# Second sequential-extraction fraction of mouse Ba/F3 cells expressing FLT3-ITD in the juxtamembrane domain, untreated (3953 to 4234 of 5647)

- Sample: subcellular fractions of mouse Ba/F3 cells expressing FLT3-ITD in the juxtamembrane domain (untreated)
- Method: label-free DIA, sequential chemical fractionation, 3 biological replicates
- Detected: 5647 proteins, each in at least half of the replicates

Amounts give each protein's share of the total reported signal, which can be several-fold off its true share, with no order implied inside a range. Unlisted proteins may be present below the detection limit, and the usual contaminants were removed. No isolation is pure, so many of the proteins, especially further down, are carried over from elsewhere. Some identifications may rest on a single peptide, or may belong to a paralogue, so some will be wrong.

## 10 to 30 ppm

| symbol | accession | name | annotated in |
| --- | --- | --- | --- |
| 1110059G10Rik | 1110059G10Rik |  |  |
| Aar2 | Q9D2V5 | Protein AAR2 homolog |  |
| Aatf | Q9JKX4 | Protein AATF | nucleus and nucleolus |
| Abcc1 | O35379 | Multidrug resistance-associated protein 1 | cell membrane and basolateral cell membrane |
| Abhd10 | Q6PE15 | Palmitoyl-protein thioesterase ABHD10, mitochondrial | mitochondrion |
| Acd | Q5EE38 | Adrenocortical dysplasia protein | nucleus and chromosome |
| Acot2 | Q9QYR9 | Acyl-coenzyme A thioesterase 2, mitochondrial | mitochondrion |
| Acsl5 | Q8JZR0 | Long-chain-fatty-acid--CoA ligase 5 | mitochondrion and endoplasmic reticulum |
| Actr6 | Q9D864 | Actin-related protein 6 | cytoplasm and cytoskeleton |
| Actr8 | Q8R2S9 | Actin-related protein 8 | nucleus and chromosome |
| Agl | Agl |  |  |
| Akr1c6 | P70694 | Estradiol 17 beta-dehydrogenase 5 |  |
| Akr7a2 | Q8CG76 | Aflatoxin B1 aldehyde reductase member 2 | mitochondrion and Golgi |
| Arhgap19 | Q8BRH3 | Rho GTPase-activating protein 19 |  |
| Arhgap29 | Q8CGF1 | Rho GTPase-activating protein 29 |  |
| Arhgap9 | Arhgap9 |  |  |
| Arid5a | Q3U108 | AT-rich interactive domain-containing protein 5A | nucleus |
| Armh3 | Q6PD19 | Armadillo-like helical domain-containing protein 3 | Golgi and cytoplasm |
| Atg9a | Q68FE2 | Autophagy-related protein 9A | preautophagosomal structure membrane and cytoplasmic vesicle |
| Atp1a3 | Q6PIC6 | Sodium/potassium-transporting ATPase subunit alpha-3 | cell membrane |
| Atxn7l1 | Q9CZ05 | Ataxin-7-like protein 1 |  |
| Auh | Q9JLZ3 | Methylglutaconyl-CoA hydratase, mitochondrial | mitochondrion |
| Bckdk | O55028 | Branched-chain alpha-ketoacid dehydrogenase kinase | mitochondrion |
| Bcl2l13 | P59017 | Bcl-2-like protein 13 | mitochondrion |
| Becn1 | O88597 | Beclin-1 | cytoplasm and Golgi |
| Bicd1 | Q8BR07 | Protein bicaudal D homolog 1 | Golgi |
| Bin3 | Q9JI08 | Bridging integrator 3 | cytoplasm and cytoskeleton |
| Birc6 | O88738 | Dual E2 ubiquitin-conjugating enzyme/E3 ubiquitin-protein ligase BIRC6 | Golgi and endosome |
| Bnip1 | Q6QD59 | Vesicle transport protein SEC20 | endoplasmic reticulum and mitochondrion |
| Bnip3 | O55003 | BCL2/adenovirus E1B 19 kDa protein-interacting protein 3 | mitochondrion |
| Bod1 | Q5SQY2 | Biorientation of chromosomes in cell division protein 1 | cytoplasm and cytoskeleton |
| Brd9 | Q3UQU0 | Bromodomain-containing protein 9 | nucleus |
| Bri3bp | Q8BXV2 | BRI3-binding protein | mitochondrion |
| Bst2 | Q8R2Q8 | Bone marrow stromal antigen 2 | Golgi and cell membrane |
| Cacnb2 | Q8CC27 | Voltage-dependent L-type calcium channel subunit beta-2 | cell membrane and sarcolemma |
| Card9 | A2AIV8 | Caspase recruitment domain-containing protein 9 | cytoplasm |
| Casp8ap2 | Q9WUF3 | CASP8-associated protein 2 | cytoplasm and nucleus |
| Ccdc102a | Q3TMW1 | Coiled-coil domain-containing protein 102A |  |
| Cdk17 | Q8K0D0 | Cyclin-dependent kinase 17 |  |
| Cdk19 | Q8BWD8 | Cyclin-dependent kinase 19 | cytoplasm and perinuclear region |
| Cemip2 | Q5FWI3 | Cell surface hyaluronidase | cell membrane |
| Cenpq | Q9CPQ5 | Centromere protein Q | nucleus and chromosome |
| Cep290 | Q6A078 | Centrosomal protein of 290 kDa | cytoplasm and cytoskeleton |
| Cep41 | Q99NF3 | Centrosomal protein of 41 kDa | cytoplasm and cytoskeleton |
| Chd9 | Q8BYH8 | Chromodomain-helicase-DNA-binding protein 9 | cytoplasm and nucleus |
| Ckap2l | Q7TS74 | Cytoskeleton-associated protein 2-like | cytoplasm and cytoskeleton |
| Clec2d | Q91V08 | C-type lectin domain family 2 member D | cell membrane |
| Col4a3bp | Col4a3bp |  |  |
| Csgalnact2 | Q8C1F4 | Chondroitin sulfate N-acetylgalactosaminyltransferase 2 | Golgi |
| Ctnna2 | Q61301 | Catenin alpha-2 | cell membrane and cytoplasm |
| Cuedc2 | Q9CXX9 | CUE domain-containing protein 2 | cytoplasm and nucleus |
| Cul4a | Q3TCH7 | Cullin-4A |  |
| Cul5 | Q9D5V5 | Cullin-5 | nucleus |
| Cyp11a1 | Q9QZ82 | Cholesterol side-chain cleavage enzyme, mitochondrial | mitochondrion |
| Ddi2 | A2ADY9 | Protein DDI1 homolog 2 | cytoplasm and cytosol |
| Ddx58 | Ddx58 |  |  |
| Ddx60 | Ddx60 |  |  |
| Dennd6a | Q8BH65 | Protein DENND6A | recycling endosome and cytoplasm |
| Desi2 | Q9D291 | Deubiquitinase DESI2 | cytoplasm |
| Dgkg | Q91WG7 | Diacylglycerol kinase gamma | membrane and cytoplasm |
| Dhx34 | Q9DBV3 | Probable ATP-dependent RNA helicase DHX34 |  |
| Dis3l2 | Q8CI75 | DIS3-like exonuclease 2 | cytoplasm and p-body |
| Dpf3 | P58269 | Zinc finger protein DPF3 | nucleus |
| Dtnbp1 | Q91WZ8 | Dysbindin | cytoplasm and cytoplasmic vesicle membrane |
| Dyrk1a | Q61214 | Dual specificity tyrosine-phosphorylation-regulated kinase 1A | nucleus |
| E2f3 | O35261 | Transcription factor E2F3 | nucleus |
| E2f8 | Q58FA4 | Transcription factor E2F8 | nucleus |
| Emc3 | Q99KI3 | ER membrane protein complex subunit 3 | endoplasmic reticulum |
| Enpp4 | Q8BTJ4 | Bis(5'-adenosyl)-triphosphatase enpp4 | cell membrane |
| Epm2aip1 | Q8VEH5 | EPM2A-interacting protein 1 | endoplasmic reticulum |
| Erich1 | Erich1 |  |  |
| Fadd | Q61160 | FAS-associated death domain protein | cytoplasm |
| Fads1 | Q920L1 | Acyl-CoA (8-3)-desaturase | endoplasmic reticulum and mitochondrion |
| Fez2 | Q6TYB5 | Fasciculation and elongation protein zeta-2 |  |
| Fhod1 | Q6P9Q4 | FH1/FH2 domain-containing protein 1 | cytoplasm and cytosol |
| Fuca2 | Q99KR8 | Plasma alpha-L-fucosidase | secreted |
| Fv1 | P70213 | Friend virus susceptibility protein 1 |  |
| Galnt1 | O08912 | Polypeptide N-acetylgalactosaminyltransferase 1 | Golgi and secreted |
| Galnt7 | Q80VA0 | N-acetylgalactosaminyltransferase 7 | Golgi |
| Gcdh | Q60759 | Glutaryl-CoA dehydrogenase, mitochondrial | mitochondrion |
| Gemin4 | Gemin4 |  |  |
| Gfer | P56213 | FAD-linked sulfhydryl oxidase ALR | mitochondrion |
| Gm32717 | Gm32717 |  |  |
| Gmnn | O88513 | Geminin | cytoplasm and nucleus |
| Gmpr | Q9DCZ1 | GMP reductase 1 |  |
| Gpatch4 | Q3TFK5 | G patch domain-containing protein 4 |  |
| Gpn1 | Q8VCE2 | GPN-loop GTPase 1 | cytoplasm and nucleus |
| Grsf1 | Q8C5Q4 | G-rich sequence factor 1 | mitochondrion |
| Gstz1 | Q9WVL0 | Maleylacetoacetate isomerase | cytoplasm |
| Gtf3c6 | Q9D8P7 | General transcription factor 3C polypeptide 6 | nucleus |
| Hat1 | Q8BY71 | Histone acetyltransferase type B catalytic subunit | nucleus and mitochondrion |
| Haus2 | Q9CQS9 | HAUS augmin-like complex subunit 2 | cytoplasm and cytoskeleton |
| Hddc2 | Q3SXD3 | 5'-deoxynucleotidase HDDC2 |  |
| Hdhd2 | Q3UGR5 | Haloacid dehalogenase-like hydrolase domain-containing protein 2 |  |
| Heatr5a | Q5PRF0 | HEAT repeat-containing protein 5A |  |
| Hectd1 | Q69ZR2 | E3 ubiquitin-protein ligase HECTD1 |  |
| Helz2 | E9QAM5 | 3'-5' exoribonuclease HELZ2 | cytoplasm |
| Hexim2 | Q3TVI4 | Protein HEXIM2 | nucleus |
| Hint2 | Q9D0S9 | Adenosine 5'-monophosphoramidase HINT2 | mitochondrion |
| Hmbs | P22907 | Porphobilinogen deaminase | cytoplasm and cytosol |
| Hmox2 | O70252 | Heme oxygenase 2 | microsome membrane and endoplasmic reticulum |
| Hsdl2 | Q2TPA8 | Hydroxysteroid dehydrogenase-like protein 2 | peroxisome and mitochondrion |
| Icam1 | P13597 | Intercellular adhesion molecule 1 | membrane |
| Ift20 | Q61025 | Intraflagellar transport protein 20 homolog | Golgi and cytoplasm |
| Igf1r | Q60751 | Insulin-like growth factor 1 receptor | cell membrane |
| Il3ra | P26952 | Interleukin-3 receptor subunit alpha | cell membrane and endomembrane system |
| Ing2 | Q9ESK4 | Inhibitor of growth protein 2 | nucleus |
| Inppl1 | Q6P549 | Phosphatidylinositol 3,4,5-trisphosphate 5-phosphatase 2 | cytoplasm and cytosol |
| Ipo9 | Q91YE6 | Importin-9 | cytoplasm and nucleus |
| Iscu | Q9D7P6 | Iron-sulfur cluster assembly enzyme ISCU | mitochondrion |
| Isg20 | Q9JL16 | Interferon-stimulated gene 20 kDa protein | nucleus and nucleolus |
| Isoc2a | P85094 | Isochorismatase domain-containing protein 2A | cytoplasm and nucleus |
| Itga5 | P11688 | Integrin alpha-5 | cell membrane and cell junction |
| Itpr1 | P11881 | Inositol 1,4,5-trisphosphate-gated calcium channel ITPR1 | endoplasmic reticulum and cytoplasmic vesicle |
| Katnb1 | Q8BG40 | Katanin p80 WD40 repeat-containing subunit B1 | cytoplasm and cytoskeleton |
| Kcnn4 | O89109 | Intermediate conductance calcium-activated potassium channel protein 4 | cell membrane and cell projection |
| Kdm5c | P41230 | Lysine-specific demethylase 5C | nucleus |
| Keap1 | Q9Z2X8 | Kelch-like ECH-associated protein 1 | cytoplasm and nucleus |
| Kifc3 | O35231 | Kinesin-like protein KIFC3 | cytoplasm and cytoskeleton |
| Klc4 | Q9DBS5 | Kinesin light chain 4 | cytoplasm and cytoskeleton |
| Klhdc10 | Q6PAR0 | Kelch domain-containing protein 10 | nucleus and cytoplasm |
| Klhl7 | Q8BUL5 | Kelch-like protein 7 | nucleus and cytoplasm |
| Kxd1 | Q80XH1 | KxDL motif-containing protein 1 | lysosome |
| Lactb2 | Q99KR3 | Endoribonuclease LACTB2 | mitochondrion |
| Lamc1 | P02468 | Laminin subunit gamma-1 | secreted and extracellular space |
| Lipe | P54310 | Hormone-sensitive lipase | cell membrane and membrane |
| Lrif1 | Q8CDD9 | Ligand-dependent nuclear receptor-interacting factor 1 | chromosome and nucleus |
| Lrmp | Lrmp |  |  |
| Lrp12 | Q8BUJ9 | Low-density lipoprotein receptor-related protein 12 | membrane and coated pit |
| Lrrc1 | Q80VQ1 | Leucine-rich repeat-containing protein 1 | cytoplasm and membrane |
| Lrrk1 | Q3UHC2 | Leucine-rich repeat serine/threonine-protein kinase 1 | cytoplasm and cell membrane |
| Macrod1 | Q922B1 | ADP-ribose glycohydrolase MACROD1 | nucleus |
| Man2a1 | P27046 | Alpha-mannosidase 2 | Golgi |
| Map3k7 | Q62073 | Mitogen-activated protein kinase kinase kinase 7 | cytoplasm and cell membrane |
| Mcph1 | Q7TT79 | Microcephalin | cytoplasm and cytoskeleton |
| Micall1 | Q8BGT6 | MICAL-like protein 1 | recycling endosome membrane and late endosome membrane |
| Mier3 | Q3UHF3 | Mesoderm induction early response protein 3 | nucleus |
| Mphosph8 | Q3TYA6 | M-phase phosphoprotein 8 | nucleus and chromosome |
| Mpst | Q99J99 | 3-mercaptopyruvate sulfurtransferase | cytoplasm and mitochondrion |
| Mrpl11 | Q9CQF0 | Large ribosomal subunit protein uL11m | mitochondrion |
| Mrpl18 | Q9CQL5 | Large ribosomal subunit protein uL18m | mitochondrion |
| Mrpl41 | Q9CQN7 | Large ribosomal subunit protein mL41 | mitochondrion |
| Mrpl53 | Q9D1H8 | Large ribosomal subunit protein mL53 | mitochondrion |
| Mrps22 | Q9CXW2 | Small ribosomal subunit protein mS22 | mitochondrion |
| Mrps25 | Q9D125 | Small ribosomal subunit protein mS25 | mitochondrion |
| Mrps31 | Q61733 | Small ribosomal subunit protein mS31 | mitochondrion |
| Mrps33 | Q9D2R8 | Small ribosomal subunit protein mS33 | mitochondrion |
| Mtif2 | Q91YJ5 | Translation initiation factor IF-2, mitochondrial | mitochondrion |
| Mtmr1 | Q9Z2C4 | Phosphatidylinositol-3-phosphate phosphatase MTMR1 | cell membrane and cytoplasm |
| Mvp | Q9EQK5 | Major vault protein | cytoplasm and nucleus |
| Myo9b | Q9QY06 | Unconventional myosin-IXb | cytoplasm and cell cortex |
| Naaa | Q9D7V9 | N-acylethanolamine-hydrolyzing acid amidase | lysosome and membrane |
| Naf1 | Q3UMQ8 | H/ACA ribonucleoprotein complex non-core subunit NAF1 | cytoplasm and nucleus |
| Ndufs6 | P52503 | NADH dehydrogenase [ubiquinone] iron-sulfur protein 6, mitochondrial | mitochondrion |
| Ndufv3 | Q8BK30 | NADH dehydrogenase [ubiquinone] flavoprotein 3, mitochondrial | mitochondrion |
| Ngdn | Q9DB96 | Neuroguidin | nucleus and nucleolus |
| Nktr | P30415 | NK-tumor recognition protein | cell membrane |
| Nmral1 | Q8K2T1 | NmrA-like family domain-containing protein 1 | cytoplasm and perinuclear region |
| Noc3l | Q8VI84 | Nucleolar complex protein 3 homolog | nucleus and nucleolus |
| Nol8 | Q3UHX0 | Nucleolar protein 8 | nucleus and nucleolus |
| Nomo1 | Q6GQT9 | BOS complex subunit NOMO1 | endoplasmic reticulum |
| Nprl3 | Q8VIJ8 | GATOR1 complex protein NPRL3 | lysosome |
| Nptn | P97300 | Neuroplastin | cell membrane and postsynaptic density |
| Nup43 | P59235 | Nucleoporin Nup43 | chromosome and centromere |
| Oas3 | Q8VI93 | 2'-5'-oligoadenylate synthase 3 | cytoplasm and nucleus |
| Oga | Q9EQQ9 | Protein O-GlcNAcase | cytoplasm and nucleus |
| Pabpc6 | Pabpc6 |  |  |
| Paox | Q8C0L6 | Peroxisomal N(1)-acetyl-spermine/spermidine oxidase | peroxisome and cytoplasm |
| Pard3 | Q99NH2 | Partitioning defective 3 homolog | cytoplasm and endomembrane system |
| Pdcd7 | Q9WTY1 | Programmed cell death protein 7 | nucleus |
| Pde12 | Q3TIU4 | 2',5'-phosphodiesterase 12 | mitochondrion |
| Pdxk | Q8K183 | Pyridoxal kinase | cytoplasm and cytosol |
| Pdzd8 | B9EJ80 | PDZ domain-containing protein 8 | endoplasmic reticulum |
| Pef1 | Q8BFY6 | Peflin | cytoplasm and endoplasmic reticulum |
| Peli1 | Q8C669 | E3 ubiquitin-protein ligase pellino homolog 1 | chromosome |
| Pepd | Q11136 | Xaa-Pro dipeptidase |  |
| Pik3cb | Q8BTI9 | Phosphatidylinositol 4,5-bisphosphate 3-kinase catalytic subunit beta isoform | cytoplasm and nucleus |
| Pinx1 | Q9CZX5 | PIN2/TERF1-interacting telomerase inhibitor 1 | nucleus and nucleolus |
| Pitpnm1 | O35954 | Membrane-associated phosphatidylinositol transfer protein 1 | cytoplasm and Golgi |
| Pkn3 | Q8K045 | Serine/threonine-protein kinase N3 | nucleus and cytoplasm |
| Pla2g15 | Q8VEB4 | Lysosomal phospholipase A and acyltransferase | secreted and lysosome |
| Plch1 | Q4KWH5 | 1-phosphatidylinositol 4,5-bisphosphate phosphodiesterase eta-1 | cytoplasm and membrane |
| Plekho2 | Q8K124 | Pleckstrin homology domain-containing family O member 2 |  |
| Poldip2 | Q91VA6 | Polymerase delta-interacting protein 2 | mitochondrion and nucleus |
| Polr3a | Polr3a |  |  |
| Pop5 | Q9DB28 | Ribonuclease P/MRP protein subunit POP5 | nucleus and nucleolus |
| Ppp1r35 | Q9D8C8 | Protein phosphatase 1 regulatory subunit 35 | cytoplasm and cytoskeleton |
| Ppp3cb | P48453 | Serine/threonine-protein phosphatase 2B catalytic subunit beta isoform | cytoplasm |
| Ppp6r1 | Q7TSI3 | Serine/threonine-protein phosphatase 6 regulatory subunit 1 | cytoplasm |
| Preb | Q9WUQ2 | Guanine nucleotide-exchange factor SEC12 | endoplasmic reticulum and nucleus |
| Prex1 | Q69ZK0 | Phosphatidylinositol 3,4,5-trisphosphate-dependent Rac exchanger 1 protein | cytoplasm and cytosol |
| Prg2 | Q61878 | Bone marrow proteoglycan | secreted |
| Prkra | Q9WTX2 | Interferon-inducible double-stranded RNA-dependent protein kinase activator A | cytoplasm and perinuclear region |
| Prrc2b | Q7TPM1 | Protein PRRC2B |  |
| Psmg1 | Q9JK23 | Proteasome assembly chaperone 1 | cytoplasm and endoplasmic reticulum |
| Pus7l | Q8CE46 | Pseudouridylate synthase PUS7L |  |
| R3hdm4 | Q4VBF2 | R3H domain-containing protein 4 | nucleus |
| Rai1 | Q61818 | Retinoic acid-induced protein 1 | cytoplasm and nucleus |
| Rbm15b | Q6PHZ5 | Putative RNA-binding protein 15B | nucleus and nucleoplasm |
| Reps1 | O54916 | RalBP1-associated Eps domain-containing protein 1 | membrane and clathrin-coated pit |
| Rgs18 | Q99PG4 | Regulator of G-protein signaling 18 | cytoplasm |
| Rmi1 | Q9D4G9 | RecQ-mediated genome instability protein 1 | nucleus |
| Rnf181 | Q9CY62 | E3 ubiquitin-protein ligase RNF181 |  |
| Rps6kc1 | Q8BLK9 | Ribosomal protein S6 kinase delta-1 | cytoplasm and membrane |
| Rps7 | P62082 | Small ribosomal subunit protein eS7 | cytoplasm and cytoskeleton |
| Rragc | Q99K70 | Ras-related GTP-binding protein C | cytoplasm and nucleus |
| Rras | P10833 | Ras-related protein R-Ras | cell membrane |
| Sacm1l | Q9EP69 | Phosphatidylinositol-3-phosphatase SAC1 | endoplasmic reticulum and Golgi |
| Scamp2 | Q9ERN0 | Secretory carrier-associated membrane protein 2 | Golgi and recycling endosome membrane |
| Scnm1 | Q8K136 | Sodium channel modifier 1 | nucleus and nucleoplasm |
| Sel1l3 | Q80TS8 | Protein sel-1 homolog 3 | membrane |
| Selenof | Q9ERR7 | Selenoprotein F | endoplasmic reticulum |
| Sephs2 | P97364 | Selenide, water dikinase 2 |  |
| Setd5 | Q5XJV7 | Histone-lysine N-methyltransferase SETD5 | nucleus and chromosome |
| Sez6l | Q6P1D5 | Seizure 6-like protein | cell membrane and endoplasmic reticulum |
| Sfr1 | Q8BP27 | Swi5-dependent recombination DNA repair protein 1 homolog | nucleus |
| Sike1 | Q9CPR7 | Suppressor of IKBKE 1 | cytoplasm |
| Sipa1l3 | G3X9J0 | Signal-induced proliferation-associated 1-like protein 3 | apical cell membrane |
| Smn1 | P97801 | Survival motor neuron protein | nucleus and gem |
| Smyd5 | Q3TYX3 | Protein-lysine N-trimethyltransferase SMYD5 | cytoplasm |
| Snrnp48 | Q9D361 | U11/U12 small nuclear ribonucleoprotein 48 kDa protein | nucleus |
| Sphk2 | Q9JIA7 | Sphingosine kinase 2 | lysosome and cytoplasm |
| Spp2 | Q8K1I3 | Secreted phosphoprotein 24 | secreted |
| Sprtn | G3X912 | DNA-dependent metalloprotease SPRTN | nucleus and chromosome |
| Spta1 | P08032 | Spectrin alpha chain, erythrocytic 1 | cytoplasm and cytoskeleton |
| Sptbn2 | Sptbn2 |  |  |
| Sqstm1 | Q64337 | Sequestosome-1 | cytoplasmic vesicle and autophagosome |
| Srcap | Srcap |  |  |
| St6gal1 | Q64685 | Beta-galactoside alpha-2,6-sialyltransferase 1 | Golgi and secreted |
| Stambp | Q9CQ26 | STAM-binding protein | nucleus and membrane |
| Stat5a | P42230 | Signal transducer and activator of transcription 5A | cytoplasm and nucleus |
| Stx16 | Q8BVI5 | Syntaxin-16 | Golgi |
| Stx17 | Q9D0I4 | Syntaxin-17 | endoplasmic reticulum and smooth endoplasmic reticulum membrane |
| Stx6 | Q9JKK1 | Syntaxin-6 | Golgi and recycling endosome membrane |
| Stx8 | O88983 | Syntaxin-8 | membrane |
| Sumf1 | Q8R0F3 | Formylglycine-generating enzyme | endoplasmic reticulum |
| Suox | Q8R086 | Sulfite oxidase, mitochondrial | mitochondrion |
| Taco1 | Q8K0Z7 | Translational activator of cytochrome c oxidase 1 | mitochondrion |
| Tatdn1 | Q6P8M1 | Deoxyribonuclease TATDN1 | nucleus |
| Tbc1d22a | Q8R5A6 | TBC1 domain family member 22A |  |
| Tenm1 | Q9WTS4 | Teneurin-1 | cell membrane and cytoplasm |
| Tent4b | Q68ED3 | Terminal nucleotidyltransferase 4B | nucleus and nucleolus |
| Them6 | Q80ZW2 | Protein THEM6 | secreted |
| Thumpd3 | P97770 | tRNA (guanine(6)-N(2))-methyltransferase THUMP3 | cytoplasm |
| Timm8b | P62077 | Mitochondrial import inner membrane translocase subunit Tim8 B | mitochondrion |
| Tjp3 | Q9QXY1 | Tight junction protein ZO-3 | cell membrane and cell junction |
| Tk1 | P04184 | Thymidine kinase, cytosolic | cytoplasm |
| Trappc10 | Q3TLI0 | Trafficking protein particle complex subunit 10 | Golgi |
| Trex1 | Q91XB0 | Three-prime repair exonuclease 1 | nucleus and cytoplasm |
| Trove2 | Trove2 |  |  |
| Txnl4b | Q8BUH1 | Thioredoxin-like protein 4B | nucleus |
| Ubash3b | Q8BGG7 | Ubiquitin-associated and SH3 domain-containing protein B | cytoplasm and nucleus |
| Ube3b | Q9ES34 | Ubiquitin-protein ligase E3B | postsynaptic density |
| Ubl7 | Q91W67 | Ubiquitin-like protein 7 |  |
| Ubr5 | Q80TP3 | E3 ubiquitin-protein ligase UBR5 | nucleus and cytoplasm |
| Ugdh | O70475 | UDP-glucose 6-dehydrogenase |  |
| Unc119 | Q9Z2R6 | Protein unc-119 homolog A | cytoplasm and cytoskeleton |
| Ung | P97931 | Uracil-DNA glycosylase | mitochondrion and nucleus |
| Upp1 | P52624 | Uridine phosphorylase 1 |  |
| Usp22 | Q5DU02 | Ubiquitin carboxyl-terminal hydrolase 22 | nucleus and cytoplasm |
| Usp24 | B1AY13 | Ubiquitin carboxyl-terminal hydrolase 24 |  |
| Usp36 | B1AQJ2 | Ubiquitin carboxyl-terminal hydrolase 36 | nucleus and nucleolus |
| Usp45 | Q8K387 | Ubiquitin carboxyl-terminal hydrolase 45 | photoreceptor inner segment and cytoplasm |
| Usp47 | Q8BY87 | Ubiquitin carboxyl-terminal hydrolase 47 | cytoplasm |
| Usp9x | P70398 | Ubiquitin carboxyl-terminal hydrolase 9X | cytoplasm and cytosol |
| Utp20 | Q5XG71 | Small subunit processome component 20 homolog | nucleus and nucleolus |
| Utp23 | Q9CX11 | rRNA-processing protein UTP23 homolog | nucleus and nucleolus |
| Wdr91 | Q7TMQ7 | WD repeat-containing protein 91 | early endosome membrane and late endosome membrane |
| Wnk1 | P83741 | Serine/threonine-protein kinase WNK1 | cytoplasm and nucleus |
| Yars2 | Q8BYL4 | Tyrosine--tRNA ligase, mitochondrial | mitochondrion |
| Zbed6 | D2EAC2 | Zinc finger BED domain-containing protein 6 | nucleus and nucleolus |
| Zbtb12 | Zbtb12 |  |  |
| Zbtb9 | Q8CDC7 | Zinc finger and BTB domain-containing protein 9 | nucleus |
| Zc3h10 | Q8R205 | Zinc finger CCCH domain-containing protein 10 | nucleus |
| Zc3h7b | Zc3h7b |  |  |
| Zdhhc13 | Q9CWU2 | Palmitoyltransferase ZDHHC13 | Golgi and cytoplasmic vesicle membrane |
| Zdhhc20 | Q5Y5T1 | Palmitoyltransferase ZDHHC20 | Golgi and cell membrane |
| Zfand6 | Q9DCH6 | AN1-type zinc finger protein 6 | cytoplasm |
| Zfyve1 | Q810J8 | Zinc finger FYVE domain-containing protein 1 | Golgi and endoplasmic reticulum |
| Zkscan1 | Q8BGS3 | Zinc finger protein with KRAB and SCAN domains 1 | nucleus |
| Znf787 | Q8BIF9 | Zinc finger protein 787 | nucleus |
| Zrsr2 | Q62377 | U2 small nuclear ribonucleoprotein auxiliary factor 35 kDa subunit-related protein 2 | nucleus |